## NCU05620 (Proteasome activator subunit 4) in Neurospora crassa

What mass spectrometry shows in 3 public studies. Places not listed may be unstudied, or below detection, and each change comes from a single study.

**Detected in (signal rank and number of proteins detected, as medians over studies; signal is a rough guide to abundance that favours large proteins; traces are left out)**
* conidia: no. 240 of 3600 (1 study)
* mycelium: no. 270 of 3600 (1 study)
* cultured cells: no. 1100 of 3200 (2 studies, 940 to 1300)